**Proteins captured from 50 µL of pooled human cerebrospinal fluid by paramagnetic bead enrichment (Orbitrap Astral fast DIA) (1 to 295 of 1475)**

Pooled CSF from four healthy people was incubated with paramagnetic beads that were developed to enrich low-abundance plasma proteins. The captured proteins were digested and measured by data-independent acquisition on an Orbitrap Astral with a short gradient. The bead surface binds some proteins more readily than others, so relative levels reflect capture as well as CSF content.

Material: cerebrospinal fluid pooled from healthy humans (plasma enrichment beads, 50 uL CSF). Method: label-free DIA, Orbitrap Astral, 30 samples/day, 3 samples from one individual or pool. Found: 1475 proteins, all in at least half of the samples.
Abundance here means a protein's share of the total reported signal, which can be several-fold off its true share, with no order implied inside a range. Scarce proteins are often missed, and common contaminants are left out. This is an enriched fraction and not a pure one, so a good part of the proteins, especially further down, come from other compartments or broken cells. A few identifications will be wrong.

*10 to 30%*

| gene | accession |
| --- | --- |
| IGHG3 | P01860 |

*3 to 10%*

| gene | accession |
| --- | --- |
| ALB | P02768 |
| APOA1 | P02647 |
| APOA2 | P02652 |
| APOE | P02649 |
| CLU | P10909 |
| IGHG1 | P01857 |
| IGLC2/IGLC3 | P0DOY2 |

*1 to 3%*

| id | accession |
| --- | --- |
| APOD | P05090 |
| C3 | P01024 |
| CST3 | P01034 |
| ENPP2 | Q13822 |
| GSN | P06396 |
| IGHG2 | P01859 |
| P0DOX7 | P0DOX7 |
| PTGDS | P41222 |
| SERPINF1 | P36955 |

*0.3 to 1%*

| symbol | accession |
| --- | --- |
| AGT | P01019 |
| AHSG | P02765 |
| APLP1 | P51693 |
| APOA4 | P06727 |
| APOH | P02749 |
| APP | P05067 |
| C1S | P09871 |
| C4A | P0C0L4 |
| C4B | P0C0L5 |
| C7 | P10643 |
| C9 | P02748 |
| CFB | P00751 |
| CHGB | P05060 |
| CLEC3B | P05452 |
| CLSTN1 | O94985 |
| CNTN1 | Q12860 |
| CP | P00450 |
| ECM1 | Q16610 |
| FBLN1 | P23142 |
| FN1 | P02751 |
| HPX | P02790 |
| IGFBP6 | P24592 |
| IGFBP7 | Q16270 |
| IGHA1 | P01876 |
| IGHG4 | P01861 |
| IGKC | P01834 |
| KNG1 | P01042 |
| P0DOX8 | P0DOX8 |
| PLG | P00747 |
| SCG3 | Q8WXD2 |
| SERPINA3 | P01011 |
| SERPING1 | P05155 |
| SPARCL1 | Q14515 |
| SPP1 | P10451 |
| TF | P02787 |
| TTR | P02766 |

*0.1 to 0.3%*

| gene | protein id |
| --- | --- |
| APOC1 | P02654 |
| APOC3 | P02656 |
| B4GAT1 | O43505 |
| C1R | P00736 |
| CD14 | P08571 |
| CFH | P08603 |
| CHGA | P10645 |
| CHI3L1 | P36222 |
| CNDP1 | Q96KN2 |
| COL6A1 | P12109 |
| CPE | P16870 |
| CRTAC1 | Q9NQ79 |
| DCN | P07585 |
| EFEMP1 | Q12805 |
| FGA | P02671 |
| FGB | P02675 |
| FGG | P02679 |
| GM2A | P17900 |
| HP | P00738 |
| HRG | P04196 |
| IGHV3-15 | A0A0B4J1V0 |
| IGHV3-30/IGHV3-33/IGHV3-30-3/… | P01768 |
| IGHV3-7 | P01780 |
| IGHV4-34 | P06331 |
| IGKV2-30 | P06310 |
| IGLC7 | A0M8Q6 |
| ITIH2 | P19823 |
| ITIH4 | Q14624 |
| KLK6 | Q92876 |
| LGALS3BP | Q08380 |
| LRRC4B | Q9NT99 |
| LSAMP | Q13449 |
| LYZ | P61626 |
| NBL1 | P41271 |
| NRCAM | Q92823 |
| NTM | Q9P121 |
| OGN | P20774 |
| PCOLCE | Q15113 |
| PEBP1 | P30086 |
| PKM | P14618 |
| PLTP | P55058 |
| PRNP | P04156 |
| PROS1 | P07225 |
| SAA4 | P35542 |
| SELENOP | P49908 |
| SERPINA1 | P01009 |
| SERPINC1 | P01008 |
| SERPIND1 | P05546 |
| TIMP2 | P16035 |
| VGF | O15240 |
| VTN | P04004 |

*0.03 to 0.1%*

| gene | protein id |
| --- | --- |
| ACTB/ACTG1 | P60709 |
| AEBP1 | Q8IUX7 |
| ALDOA | P04075 |
| AMBP | P02760 |
| APLP2 | Q06481 |
| APOB | P04114 |
| APOC2 | P02655 |
| ATP6AP1 | Q15904 |
| ATP6AP2 | O75787 |
| BASP1 | P80723 |
| BCAN | Q96GW7 |
| BPNT2 | Q9NX62 |
| C16orf89 | Q6UX73 |
| C1QB | P02746 |
| C1QC | P02747 |
| C2 | P06681 |
| C5 | P01031 |
| C8A | P07357 |
| C8G | P07360 |
| CADM3 | Q8N126 |
| CDH2 | P19022 |
| CFD | P00746 |
| CFHR2 | P36980 |
| CFI | P05156 |
| CGREF1 | Q99674 |
| CHL1 | O00533 |
| CNTN2 | Q02246 |
| COL18A1 | P39060 |
| COL1A1 | P02452 |
| COL1A2 | P08123 |
| CPB2 | Q96IY4 |
| CTSB | P07858 |
| CTSD | P07339 |
| CTSH | P09668 |
| CTSL | P07711 |
| CUTA | O60888 |
| DAG1 | Q14118 |
| DKK3 | Q9UBP4 |
| ENO1 | P06733 |
| EPHA4 | P54764 |
| F10 | P00742 |
| F12 | P00748 |
| F2 | P00734 |
| F5 | P12259 |
| FAM3C | Q92520 |
| FAT2 | Q9NYQ8 |
| FCGBP | Q9Y6R7 |
| FGFR1 | P11362 |
| FSTL1 | Q12841 |
| GAPDH | P04406 |
| GC | P02774 |
| GNPTG | Q9UJJ9 |
| GPR37 | O15354 |
| GRIA4 | P48058 |
| H2BC12/H2BC12L/H2BC5/… | O60814 |
| HBA1 | P69905 |
| HBB | P68871 |
| HSPA5 | P11021 |
| IGFBP2 | P18065 |
| IGFBP4 | P22692 |
| IGHM | P01871 |
| IGHV3-74 | A0A0B4J1X5 |
| IGHV5-51 | A0A0C4DH38 |
| IGHV6-1 | A0A0B4J1U7 |
| IGKV2D-29/IGKV2-29 | A0A075B6S2 |
| IGKV3-20 | P01619 |
| IGLV7-46 | A0A075B6I9 |
| ISLR | O14498 |
| ITIH1 | P19827 |
| ITIH5 | Q86UX2 |
| KLKB1 | P03952 |
| LAMB2 | P55268 |
| LDHB | P07195 |
| LTBP1 | Q14766 |
| LUM | P51884 |
| LYNX1 | P0DP58 |
| MAN1A1 | P33908 |
| MCAM | P43121 |
| MDH1 | P40925 |
| MMP19 | Q99542 |
| MMP2 | P08253 |
| NCAM1 | P13591 |
| NCAM2 | O15394 |
| NCAN | O14594 |
| NELL2 | Q99435 |
| NEO1 | Q92859 |
| NFASC | O94856 |
| NPPC | P23582 |
| NPTX1 | Q15818 |
| NPTXR | O95502 |
| NRXN1 | Q9ULB1 |
| NRXN2 | Q9P2S2 |
| NRXN3 | Q9Y4C0 |
| NUCB1 | Q02818 |
| OAF | Q86UD1 |
| OLFML3 | Q9NRN5 |
| OMD | Q99983 |
| OMG | P23515 |
| ORM1 | P02763 |
| PAM | P19021 |
| PARK7 | Q99497 |
| PCSK1N | Q9UHG2 |
| PEBP4 | Q96S96 |
| PGK1 | P00558 |
| PLD3 | Q8IV08 |
| PLXNB2 | O15031 |
| PON1 | P27169 |
| PPIB | P23284 |
| PRELP | P51888 |
| PRG4 | Q92954 |
| PRRT3 | Q5FWE3 |
| PSAP | P07602 |
| PTPRD | P23468 |
| PTPRF | P10586 |
| PTPRS | Q13332 |
| QDPR | P09417 |
| QSOX1 | O00391 |
| RELN | P78509 |
| RNASE1 | P07998 |
| RNASET2 | O00584 |
| SCRG1 | O75711 |
| SEMA7A | O75326 |
| SERPINA4 | P29622 |
| SERPINA5 | P05154 |
| SERPINF2 | P08697 |
| SEZ6L | Q9BYH1 |
| SHISA6 | Q6ZSJ9 |
| SOD3 | P08294 |
| SORCS3 | Q9UPU3 |
| SPON1 | Q9HCB6 |
| TCN2 | P20062 |
| TFRC | P02786 |
| TGFBI | Q15582 |
| TGOLN2 | O43493 |
| TIMP1 | P01033 |
| TMEM132A | Q24JP5 |
| TNFRSF21 | O75509 |
| VLDLR | P98155 |
| WFIKKN2 | Q8TEU8 |

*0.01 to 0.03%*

| gene | accession |
| --- | --- |
| A1BG | P04217 |
| APCS | P02743 |
| ART3 | Q13508 |
| B2M | P61769 |
| C6 | P13671 |
| CBLN3 | Q6UW01 |
| CNTNAP4 | Q9C0A0 |
| COL28A1 | Q2UY09 |
| COL3A1 | P02461 |
| COL6A3 | P12111 |
| CPVL | Q9H3G5 |
| ECM2 | O94769 |
| EXTL2 | Q9UBQ6 |
| FBLN5 | Q9UBX5 |
| FMOD | Q06828 |
| FSTL4 | Q6MZW2 |
| GFRA2 | O00451 |
| GPNMB | Q14956 |
| GPR158 | Q5T848 |
| HEXB | P07686 |
| ICAM5 | Q9UMF0 |
| IGFALS | P35858 |
| IGFBP5 | P24593 |
| IGHV4-4 | A0A075B6R2 |
| IGKV2-40/IGKV2D-40 | A0A087WW87 |
| IGLV3-10 | A0A075B6K4 |
| IGLV3-27 | P01718 |
| IGSF8 | Q969P0 |
| IL6ST | P40189 |
| KIAA1549L | Q6ZVL6 |
| LDHA | P00338 |
| LINGO1 | Q96FE5 |
| LTBP4 | Q8N2S1 |
| LTF | P02788 |
| MFGE8 | Q08431 |
| MGAT1 | P26572 |
| MINPP1 | Q9UNW1 |
| NDRG4 | Q9ULP0 |
| OPCML | Q14982 |
| PRCP | P42785 |
| PSMB6 | P28072 |
| PTPRN2 | Q92932 |
| PTPRZ1 | P23471 |
| RARRES2 | Q99969 |
| RGMA | Q96B86 |
| RTN4R | Q9BZR6 |
| SEMA3G | Q9NS98 |
| SIRPA | P78324 |
| SORCS2 | Q96PQ0 |
| ST6GAL2 | Q96JF0 |
| THY1 | P04216 |
| TNXB | P22105 |

Immunoglobulin gamma heavy chains, apolipoprotein E, clusterin and apolipoproteins A-I, A-II and D are among the most abundant proteins captured. Albumin and transferrin fall well below their usual dominance in CSF. Complement components and neural proteins such as APP, APLP1 and contactin-1 are readily detected.